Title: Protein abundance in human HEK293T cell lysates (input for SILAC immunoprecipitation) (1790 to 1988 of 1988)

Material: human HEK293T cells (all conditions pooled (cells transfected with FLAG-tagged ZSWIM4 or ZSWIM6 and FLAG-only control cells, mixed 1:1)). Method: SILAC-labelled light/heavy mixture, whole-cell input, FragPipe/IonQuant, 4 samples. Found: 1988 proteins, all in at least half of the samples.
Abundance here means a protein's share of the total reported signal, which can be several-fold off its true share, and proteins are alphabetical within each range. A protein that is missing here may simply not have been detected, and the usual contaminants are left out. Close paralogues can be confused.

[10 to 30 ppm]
ACOT1 (Acyl-coenzyme A thioesterase 1); ACTR1B (Beta-centractin); ADA (Adenosine deaminase); ADAR (Double-stranded RNA-specific adenosine deaminase); ALDH4A1 (Delta-1-pyrroline-5-carboxylate dehydrogenase, mitochondrial); ALG5 (Dolichyl-phosphate beta-glucosyltransferase); ANAPC16 (Anaphase-promoting complex subunit 16); ANK3 (Ankyrin-3); ANKHD1 (Ankyrin repeat and KH domain-containing protein 1); APOO (MICOS complex subunit MIC26); ASH2L (Set1/Ash2 histone methyltransferase complex subunit ASH2); ATF7IP (Activating transcription factor 7-interacting protein 1); ATP2B4 (Plasma membrane calcium-transporting ATPase 4); ATP5F1C (ATP synthase F(1) complex subunit gamma, mitochondrial); BAG2 (BAG family molecular chaperone regulator 2); BAG5 (BAG family molecular chaperone regulator 5); BCL7A (B-cell CLL/lymphoma 7 protein family member A); C8orf33 (UPF0488 protein C8orf33); CCDC117 (Coiled-coil domain-containing protein 117); CCDC90B (Coiled-coil domain-containing protein 90B, mitochondrial); CDC26 (Anaphase-promoting complex subunit CDC26); CDC42EP4 (Cdc42 effector protein 4); CDH6 (Cadherin-6).
CFAP298 (Cilia- and flagella-associated protein 298); CIAO2B (Cytosolic iron-sulfur assembly component 2B); CNPY2 (Protein canopy homolog 2); CNPY4 (Protein canopy homolog 4); COL2A1 (Collagen alpha-1(II) chain); CRAT (Carnitine O-acetyltransferase); CSDE1 (Cold shock domain-containing protein E1); CSNK2A1 (Casein kinase II subunit alpha); CTSL (Procathepsin L); CUL4B (Cullin-4B); DAG1 (Dystroglycan 1); DDX18 (ATP-dependent RNA helicase DDX18); DDX50 (ATP-dependent RNA helicase DDX50); DHX29 (ATP-dependent RNA helicase DHX29); DPCD (Protein DPCD); DTYMK (Thymidylate kinase); ECI2 (Enoyl-CoA delta isomerase 2); EIF2B1 (Translation initiation factor eIF2B subunit alpha); EIF3E (Eukaryotic translation initiation factor 3 subunit E); EMC3 (ER membrane protein complex subunit 3); EPN1 (Epsin-1); ERO1A (ERO1-like protein alpha); ESF1 (ESF1 homolog).
EXOSC4 (Exosome complex component RRP41); F11R (Junctional adhesion molecule A); FAM98A (Protein FAM98A); FARSB (Phenylalanine--tRNA ligase beta subunit); FDXR (NADPH:adrenodoxin oxidoreductase, mitochondrial); FTL (Ferritin light chain); FTSJ3 (pre-rRNA 2'-O-ribose RNA methyltransferase FTSJ3); FXR1 (RNA-binding protein FXR1); FXR2 (RNA-binding protein FXR2); GALM (Galactose mutarotase); GATD3B (Glutamine amidotransferase-like class 1 domain-containing protein 3B, mitochondrial); GIPC1 (PDZ domain-containing protein GIPC1); GNL2 (Nucleolar GTP-binding protein 2); GTF2E2 (Transcription initiation factor IIE subunit beta); GUK1 (Guanylate kinase); HAUS6 (HAUS augmin-like complex subunit 6); HDAC2 (Histone deacetylase 2); HEATR3 (HEAT repeat-containing protein 3); HLTF (Helicase-like transcription factor); HMGA2 (High mobility group protein HMGI-C); HNRNPL (Heterogeneous nuclear ribonucleoprotein L); HNRNPLL (Heterogeneous nuclear ribonucleoprotein L-like); ISCU (Iron-sulfur cluster assembly enzyme ISCU).
ISYNA1 (Inositol-3-phosphate synthase 1); KIF3A (Kinesin-like protein KIF3A); KPNA3 (Importin subunit alpha-4); LMNA (Prelamin-A/C); LRPPRC (Leucine-rich PPR motif-containing protein, mitochondrial); MAP4K4 (Mitogen-activated protein kinase kinase kinase kinase 4); MARK2 (Serine/threonine-protein kinase MARK2); MCM3 (DNA replication licensing factor MCM3); METAP1 (Methionine aminopeptidase 1); MORC2 (ATPase MORC2); MPP1 (55 kDa erythrocyte membrane protein); MRPL13 (Large ribosomal subunit protein uL13m); MRTFB (Myocardin-related transcription factor B); MSX2 (Homeobox protein MSX-2); MTHFD1L (Monofunctional C1-tetrahydrofolate synthase, mitochondrial); NAGK (N-acetyl-D-glucosamine kinase); NDUFA2 (NADH dehydrogenase [ubiquinone] 1 alpha subcomplex subunit 2); NDUFV2 (NADH dehydrogenase [ubiquinone] flavoprotein 2, mitochondrial); NEDD1 (Protein NEDD1); NOP56 (Nucleolar protein 56); NUMB (Protein numb homolog); OSBPL11 (Oxysterol-binding protein-related protein 11); OSBPL8 (Oxysterol-binding protein-related protein 8).
P3H1 (Prolyl 3-hydroxylase 1); PABPN1 (Polyadenylate-binding protein 2); PALS2 (Protein PALS2); PCBP1 (Poly(rC)-binding protein 1); PDS5B (Sister chromatid cohesion protein PDS5 homolog B); PFKM (ATP-dependent 6-phosphofructokinase, muscle type); PFN2 (Profilin-2); PNO1 (RNA-binding protein PNO1); POLD2 (DNA polymerase delta subunit 2); PPA2 (Inorganic pyrophosphatase 2, mitochondrial); PPP1CB (Serine/threonine-protein phosphatase PP1-beta catalytic subunit); PPP4C (Serine/threonine-protein phosphatase 4 catalytic subunit); PRMT5 (Protein arginine N-methyltransferase 5); PRPS2 (Ribose-phosphate pyrophosphokinase 2); PSMB6 (Proteasome subunit beta type-6); PSMD2 (26S proteasome non-ATPase regulatory subunit 2); QKI (KH domain-containing RNA-binding protein QKI); QRICH1 (Transcriptional regulator QRICH1); RABGAP1 (Rab GTPase-activating protein 1); RABIF (Guanine nucleotide exchange factor MSS4); RAI14 (Ankycorbin); RBP1 (Retinol-binding protein 1); REPS1 (RalBP1-associated Eps domain-containing protein 1).
RIOK3 (Serine/threonine-protein kinase RIO3); ROBO1 (Roundabout homolog 1); RPS4X (Small ribosomal subunit protein eS4, X isoform); RSF1 (Remodeling and spacing factor 1); SAMM50 (Sorting and assembly machinery component 50 homolog); SCAF8 (SR-related and CTD-associated factor 8); SEC22B (Vesicle-trafficking protein SEC22b); SHMT1 (Serine hydroxymethyltransferase, cytosolic); SLC16A1 (Monocarboxylate transporter 1); SLTM (SAFB-like transcription modulator); SMN1 (Survival motor neuron protein); SNRNP40 (U5 small nuclear ribonucleoprotein 40 kDa protein); SNX9 (Sorting nexin-9); SSR3 (Translocon-associated protein subunit gamma); STRN4 (Striatin-4); SYNRG (Synergin gamma); TACO1 (Translational activator of cytochrome c oxidase 1); TBC1D4 (TBC1 domain family member 4); TERF2 (Telomeric repeat-binding factor 2); THBS4 (Thrombospondin-4); TOM1L1 (TOM1-like protein 1); TP53BP2 (Apoptosis-stimulating of p53 protein 2); TRNT1 (CCA tRNA nucleotidyltransferase 1, mitochondrial).
TUBA4A (Tubulin alpha-4A chain); UBA6 (Ubiquitin-like modifier-activating enzyme 6); UBAC1 (Ubiquitin-associated domain-containing protein 1); UBE2I (SUMO-conjugating enzyme UBC9); UBQLN2 (Ubiquilin-2); USP39 (Ubiquitin carboxyl-terminal hydrolase 39); WASHC2C (WASH complex subunit 2C); WASHC3 (WASH complex subunit 3); WDR1 (WD repeat-containing protein 1); XPO7 (Exportin-7); YKT6 (Synaptobrevin homolog YKT6); ZC3H8 (Zinc finger CCCH domain-containing protein 8); ZC3HAV1 (Zinc finger CCCH-type antiviral protein 1); ZNF318 (Zinc finger protein 318).

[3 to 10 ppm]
ABL1 (Tyrosine-protein kinase ABL1); ACOX1 (Peroxisomal acyl-coenzyme A oxidase 1); ALDH2 (Aldehyde dehydrogenase, mitochondrial); ALDH5A1 (Succinate-semialdehyde dehydrogenase, mitochondrial); ATPAF1 (ATP synthase mitochondrial F1 complex assembly factor 1); BLMH (Bleomycin hydrolase); CDKN2AIP (CDKN2A-interacting protein); COPS7B (COP9 signalosome complex subunit 7b).
CSTF2T (Cleavage stimulation factor subunit 2 tau variant); CTNNB1 (Catenin beta-1); CTTNBP2NL (CTTNBP2 N-terminal-like protein); DCTPP1 (dCTP pyrophosphatase 1); DMD (Dystrophin); EIF2A (Eukaryotic translation initiation factor 2A); EIF2D (Eukaryotic translation initiation factor 2D); EIF3D (Eukaryotic translation initiation factor 3 subunit D).
ELOA (Elongin-A); FASTKD2 (FAST kinase domain-containing protein 2, mitochondrial); GIT2 (ARF GTPase-activating protein GIT2); HMG20A (High mobility group protein 20A); IARS2 (Isoleucine--tRNA ligase, mitochondrial); IRF2BP1 (Interferon regulatory factor 2-binding protein 1); KRR1 (KRR1 small subunit processome component homolog); LAMC1 (Laminin subunit gamma-1).
LYRM7 (Complex III assembly factor LYRM7); MDN1 (Midasin); MTA2 (Metastasis-associated protein MTA2); MYO6 (Unconventional myosin-VI); NDUFB6 (NADH dehydrogenase [ubiquinone] 1 beta subcomplex subunit 6); NDUFV1 (NADH dehydrogenase [ubiquinone] flavoprotein 1, mitochondrial); OCRL (Inositol polyphosphate 5-phosphatase OCRL); PEX14 (Peroxisomal membrane protein PEX14).
RPL34 (Large ribosomal subunit protein eL34); SNRPB (Small nuclear ribonucleoprotein-associated proteins B and B'); STAU2 (Double-stranded RNA-binding protein Staufen homolog 2); SYMPK (Symplekin); TOMM22 (Mitochondrial import receptor subunit TOM22 homolog); TUBB2B (Tubulin beta-2B chain); UBA3 (NEDD8-activating enzyme E1 catalytic subunit); UPF2 (Regulator of nonsense transcripts 2).
WDR48 (WD repeat-containing protein 48); WIPF2 (WAS/WASL-interacting protein family member 2); ZNF598 (E3 ubiquitin-protein ligase ZNF598).

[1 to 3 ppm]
ATP5IF1 (ATPase inhibitor, mitochondrial); EHBP1 (EH domain-binding protein 1); PPIP5K2 (Inositol hexakisphosphate and diphosphoinositol-pentakisphosphate kinase 2); SDE2 (Splicing regulator SDE2).